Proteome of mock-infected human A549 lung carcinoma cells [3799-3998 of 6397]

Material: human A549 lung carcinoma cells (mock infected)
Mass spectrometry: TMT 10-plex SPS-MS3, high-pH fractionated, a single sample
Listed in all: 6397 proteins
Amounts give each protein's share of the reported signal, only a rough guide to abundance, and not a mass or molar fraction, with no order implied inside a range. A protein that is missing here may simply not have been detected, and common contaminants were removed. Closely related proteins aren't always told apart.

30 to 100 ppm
Adenylate cyclase type 9 (ADCY9) [O60503]
Actin filament-associated protein 1 (AFAP1) [Q8N556]
DNA oxidative demethylase ALKBH2 (ALKBH2) [Q6NS38]
AP-4 complex subunit beta-1 (AP4B1) [Q9Y6B7]
Rho GTPase-activating protein 23 (ARHGAP23) [Q9P227]
ADP-ribosylation factor-like protein 2-binding protein (ARL2BP) [Q9Y2Y0]
Histone chaperone ASF1A (ASF1A) [Q9Y294]
Histone-lysine N-methyltransferase ASH1L (ASH1L) [Q9NR48]
Abnormal spindle-like microcephaly-associated protein (ASPM) [Q8IZT6]
Calcium-transporting ATPase type 2C member 1 (ATP2C1) [P98194]
V-type proton ATPase subunit F (ATP6V1F) [Q16864]
Galactosylgalactosylxylosylprotein 3-beta-glucuronosyltransferase 3 (B3GAT3) [O94766]
Beta-1,4-galactosyltransferase 1 (B4GALT1) [P15291]
Bromodomain adjacent to zinc finger domain protein 2A (BAZ2A) [Q9UIF9]
2-oxoisovalerate dehydrogenase subunit beta, mitochondrial (BCKDHB) [P21953]
Carbonic anhydrase-related protein (CA8) [P35219]
Carnosine N-methyltransferase (CARNMT1) [Q8N4J0]
Cytosolic arginine sensor for mTORC1 subunit 2 (CASTOR2) [A6NHX0]
Core-binding factor subunit beta (CBFB) [Q13951]
Coiled-coil domain-containing protein 50 (CCDC50) [Q8IVM0]
Coiled-coil domain-containing protein 97 (CCDC97) [Q96F63]
G1/S-specific cyclin-D3 (CCND3) [P30281]
Cyclin-Y (CCNY) [Q8ND76]
Leukocyte surface antigen CD47 (CD47) [Q08722]
Anaphase-promoting complex subunit CDC26 (CDC26) [Q8NHZ8]
Cdc42 effector protein 4 (CDC42EP4) [Q9H3Q1]
Cell division control protein 45 homolog (CDC45) [O75419]
Borealin (CDCA8) [Q53HL2]
Cyclin-dependent kinase 13 (CDK13) [Q14004]
Phosphatidate cytidylyltransferase 2 (CDS2) [O95674]
Major centromere autoantigen B (CENPB) [P07199]
Centrosomal protein of 135 kDa (CEP135) [Q66GS9]
Centrosomal protein of 41 kDa (CEP41) [Q9BYV8]
Ceramide synthase 2 (CERS2) [Q96G23]
Glutathione-specific gamma-glutamylcyclotransferase 2 (CHAC2) [Q8WUX2]
Coiled-coil-helix-coiled-coil-helix domain-containing protein 5 (CHCHD5) [Q9BSY4]
Rab proteins geranylgeranyltransferase component A 1 (CHM) [P24386]
Creatine kinase B-type (CKB) [P12277]
CLK4-associating serine/arginine rich protein (CLASRP) [Q8N2M8]
Cytochrome c oxidase assembly factor 7 (COA7) [Q96BR5]
COMM domain-containing protein 1 (COMMD1) [Q8N668]
Coordinator of PRMT5 and differentiation stimulator (COPRS) [Q9NQ92]
C-terminal-binding protein 1 (CTBP1) [Q13363]
CTD small phosphatase-like protein 2 (CTDSPL2) [Q05D32]
Copper homeostasis protein cutC homolog (CUTC) [Q9NTM9]
CWF19-like protein 2 (CWF19L2) [Q2TBE0]
DDB1- and CUL4-associated factor 7 (DCAF7) [P61962]
Triacylglycerol hydrolase DDHD2 (DDHD2) [O94830]
Dehydrogenase/reductase SDR family member 1 (DHRS1) [Q96LJ7]
Probable ATP-dependent RNA helicase DHX35 (DHX35) [Q9H5Z1]
Divergent protein kinase domain 2A (DIPK2A) [Q8NDZ4]
Dickkopf-related protein 1 (DKK1) [O94907]
DnaJ homolog subfamily C member 5 (DNAJC5) [Q9H3Z4]
DNA nucleotidylexotransferase (DNTT) [P04053]
2-(3-amino-3-carboxypropyl)histidine synthase subunit 1 (DPH1) [Q9BZG8]
Dihydropyrimidinase-related protein 4 (DPYSL4) [O14531]
Exosome complex component MTR3 (EXOSC6) [Q5RKV6]
Histone-lysine N-methyltransferase EZH2 (EZH2) [Q15910]
Phenylalanine--tRNA ligase, mitochondrial (FARS2) [O95363]
Fibrosin-1-like protein (FBRSL1) [Q9HCM7]
F-box only protein 11 (FBXO11) [Q86XK2]
Peptidyl-prolyl cis-trans isomerase FKBP14 (FKBP14) [Q9NWM8]
Peptidyl-prolyl cis-trans isomerase FKBP7 (FKBP7) [Q9Y680]
Leucine-rich repeat transmembrane protein FLRT3 (FLRT3) [Q9NZU0]
Forkhead box protein K2 (FOXK2) [Q01167]
N-acetylgalactosamine-6-sulfatase (GALNS) [P34059]
Galactose-1-phosphate uridylyltransferase (GALT) [P07902]
Gigaxonin (GAN) [Q9H2C0]
Gem-associated protein 2 (GEMIN2) [O14893]
ADP-ribosylation factor-binding protein GGA3 (GGA3) [Q9NZ52]
Golgi phosphoprotein 3-like (GOLPH3L) [Q9H4A5]
EKC/KEOPS complex subunit GON7 (GON7) [Q9BXV9]
GPALPP motifs-containing protein 1 (GPALPP1) [Q8IXQ4]
G-protein coupled receptor 39 (GPR39) [O43194]
Eukaryotic peptide chain release factor GTP-binding subunit ERF3B (GSPT2) [Q8IYD1]
General transcription factor IIH subunit 2 (GTF2H2) [Q13888]
Protein HGH1 homolog (HGH1) [Q9BTY7]
Protein Hikeshi (HIKESHI) [Q53FT3]
HIRA-interacting protein 3 (HIRIP3) [Q9BW71]
High mobility group nucleosome-binding domain-containing protein 4 (HMGN4) [O00479]
Insulin-like growth factor-binding protein 4 (IGFBP4) [P22692]
Immortalization up-regulated protein (IMUP) [Q9GZP8]
Integrator complex subunit 12 (INTS12) [Q96CB8]
Interferon regulatory factor 3 (IRF3) [Q14653]
Iron-sulfur cluster assembly 1 homolog, mitochondrial (ISCA1) [Q9BUE6]
Integrin alpha-5 (ITGA5) [P08648]
Isovaleryl-CoA dehydrogenase, mitochondrial (IVD) [P26440]
Uncharacterized protein KIAA1671 (KIAA1671) [Q9BY89]
Kinesin-like protein KIF14 (KIF14) [Q15058]
Kinesin-like protein KIF3B (KIF3B) [O15066]
Lysophospholipid acyltransferase LPCAT4 (LPCAT4) [Q643R3]
Leucine-rich repeat-containing protein 14 (LRRC14) [Q15048]
Volume-regulated anion channel subunit LRRC8A (LRRC8A) [Q8IWT6]
Volume-regulated anion channel subunit LRRC8C (LRRC8C) [Q8TDW0]
Acyl-protein thioesterase 2 (LYPLA2) [O95372]
Transcription factor MafG (MAFG) [O15525]
Multiple epidermal growth factor-like domains protein 9 (MEGF9) [Q9H1U4]
MIF4G domain-containing protein (MIF4GD) [A9UHW6]
Meiotic nuclear division protein 1 homolog (MND1) [Q9BWT6]
ATPase MORC2 (MORC2) [Q9Y6X9]
Large ribosomal subunit protein mL54 (MRPL54) [Q6P161]
Large ribosomal subunit protein mL65 (MRPS30) [Q9NP92]
Small ribosomal subunit protein mS33 (MRPS33) [Q9Y291]
Mitochondrial peptide methionine sulfoxide reductase (MSRA) [Q9UJ68]
Microtubule cross-linking factor 2 (MTCL2) [O94964]
Myotubularin-related protein 10 (MTMR10) [Q9NXD2]
Phosphatidylinositol-3,5-bisphosphate 3-phosphatase MTMR2 (MTMR2) [Q13614]
Multivesicular body subunit 12A (MVB12A) [Q96EY5]
Myeloid-associated differentiation marker (MYADM) [Q96S97]
Myosin light chain 6B (MYL6B) [P14649]
Glutamine-dependent NAD(+) synthetase (NADSYN1) [Q6IA69]
Negative regulator of P-body association (NBDY) [A0A0U1RRE5]
Neurobeachin-like protein 1 (NBEAL1) [Q6ZS30]
Nucleolus and neural progenitor protein (NEPRO) [Q6NW34]
NF-kappa-B inhibitor beta (NFKBIB) [Q15653]
Nucleoplasmin-3 (NPM3) [O75607]
5'(3')-deoxyribonucleotidase, cytosolic type (NT5C) [Q8TCD5]
5'-nucleotidase (NT5E) [P21589]
Diphosphoinositol polyphosphate phosphohydrolase 1 (NUDT3) [O95989]
2'-5'-oligoadenylate synthase 1 (OAS1) [P00973]
Occludin (OCLN) [Q16625]
Prolyl 3-hydroxylase 1 (P3H1) [Q32P28]
Serine/threonine-protein kinase PAK 1 (PAK1) [Q13153]
Presenilin-associated rhomboid-like protein, mitochondrial (PARL) [Q9H300]
PDZ and LIM domain protein 2 (PDLIM2) [Q96JY6]
Pleckstrin homology-like domain family A member 2 (PHLDA2) [Q53GA4]
Pleckstrin homology-like domain family B member 1 (PHLDB1) [Q86UU1]
Pleckstrin homology-like domain family B member 2 (PHLDB2) [Q86SQ0]
GPI ethanolamine phosphate transferase 3, catalytic subunit (PIGO) [Q8TEQ8]
Pleckstrin homology domain-containing family G member 3 (PLEKHG3) [A1L390]
DNA-directed RNA polymerases I and III subunit RPAC2 (POLR1D) [P0DPB6]
DNA-directed RNA polymerase I subunit RPA43 (POLR1F) [Q3B726]
Serine/threonine-protein phosphatase 4 regulatory subunit 3B (PPP4R3B) [Q5MIZ7]
Phosphoribosyltransferase domain-containing protein 1 (PRTFDC1) [Q9NRG1]
Prostaglandin F2 receptor negative regulator (PTGFRN) [Q9P2B2]
Pseudouridine-5'-phosphatase (PUDP) [Q08623]
Ras-related protein Rab-31 (RAB31) [Q13636]
Ras-related protein Rab-9A (RAB9A) [P51151]
Retinoic acid-induced protein 1 (RAI1) [Q7Z5J4]
RNA-binding protein 33 (RBM33) [Q96EV2]
Reticulophagy regulator 3 (RETREG3) [Q86VR2]
Rho-related GTP-binding protein RhoB (RHOB) [P62745]
RILP-like protein 1 (RILPL1) [Q5EBL4]
RAB7A-interacting MON1-CCZ1 complex subunit 1 (RIMOC1) [A6NDU8]
2-5A-dependent ribonuclease (RNASEL) [Q05823]
E3 ubiquitin-protein ligase RNF181 (RNF181) [Q9P0P0]
Retinitis pigmentosa 9 protein (RP9) [Q8TA86]
Ribosome production factor 1 (RPF1) [Q9H9Y2]
Ribosomal protein S6 kinase beta-1 (RPS6KB1) [P23443]
Pseudouridylate synthase RPUSD2 (RPUSD2) [Q8IZ73]
Pseudouridylate synthase RPUSD4, mitochondrial (RPUSD4) [Q96CM3]
Protein S100-A16 (S100A16) [Q96FQ6]
Histone deacetylase complex subunit SAP130 (SAP130) [Q9H0E3]
Protein SCO1 homolog, mitochondrial (SCO1) [O75880]
Retinoid-inducible serine carboxypeptidase (SCPEP1) [Q9HB40]
Stromal cell-derived factor 2-like protein 1 (SDF2L1) [Q9HCN8]
Semaphorin-3C (SEMA3C) [Q99985]
Probable helicase senataxin (SETX) [Q7Z333]
SH3KBP1-binding protein 1 (SHKBP1) [Q8TBC3]
Mothers against decapentaplegic homolog 3 (SMAD3) [P84022]
SPRY domain-containing protein 7 (SPRYD7) [Q5W111]
Translocon-associated protein subunit gamma (SSR3) [Q9UNL2]
Serine/threonine-protein kinase 24 (STK24) [Q9Y6E0]
Syntaxin-binding protein 4 (STXBP4) [Q6ZWJ1]
Transcription initiation factor TFIID subunit 4 (TAF4) [O00268]
TBC1 domain family member 20 (TBC1D20) [Q96BZ9]
Telomerase protein component 1 (TEP1) [Q99973]
Homeobox protein TGIF1 (TGIF1) [Q15583]
Threonine synthase-like 1 (THNSL1) [Q8IYQ7]
Transmembrane protein 115 (TMEM115) [Q12893]
Transmembrane protein 131 (TMEM131) [Q92545]
Transmembrane protein 41B (TMEM41B) [Q5BJD5]
Transmembrane protein 65 (TMEM65) [Q6PI78]
Thymosin beta-4 (TMSB4X) [P62328]
Tumor necrosis factor receptor type 1-associated DEATH domain protein (TRADD) [Q15628]
TRAF-type zinc finger domain-containing protein 1 (TRAFD1) [O14545]
Trafficking protein particle complex subunit 13 (TRAPPC13) [A5PLN9]
TSC22 domain family protein 4 (TSC22D4) [Q9Y3Q8]
Tetratricopeptide repeat protein 19, mitochondrial (TTC19) [Q6DKK2]
Tetratricopeptide repeat protein 38 (TTC38) [Q5R3I4]
Tubulin beta-4A chain (TUBB4A) [P04350]
Terminal uridylyltransferase 4 (TUT4) [Q5TAX3]
S-adenosyl-L-methionine-dependent tRNA 4-demethylwyosine synthase TYW1 (TYW1) [Q9NV66]
Ubiquitin-conjugating enzyme E2 D1 (UBE2D1) [P51668]
Ubiquitin-conjugating enzyme E2 J1 (UBE2J1) [Q9Y385]
Ubiquitin-conjugating enzyme E2 R2 (UBE2R2) [Q712K3]
Uroporphyrinogen decarboxylase (UROD) [P06132]
Valine--tRNA ligase, mitochondrial (VARS2) [Q5ST30]
Vascular endothelial zinc finger 1 (VEZF1) [Q14119]
Vitamin K epoxide reductase complex subunit 1 (VKORC1) [Q9BQB6]
Vacuolar protein sorting-associated protein 52 homolog (VPS52) [Q8N1B4]
Vesicle transport through interaction with t-SNAREs homolog 1B (VTI1B) [Q9UEU0]
YEATS domain-containing protein 4 (YEATS4) [O95619]
Splicing factor YJU2 (YJU2) [Q9BW85]
Zinc finger CCCH domain-containing protein 13 (ZC3H13) [Q5T200]
Zinc finger CCHC domain-containing protein 3 (ZCCHC3) [Q9NUD5]
Zinc finger homeobox protein 3 (ZFHX3) [Q15911]
Zinc finger MYM-type protein 4 (ZMYM4) [Q5VZL5]
Zinc finger protein 217 (ZNF217) [O75362]
Protein ZNRD2 (ZNRD2) [O60232]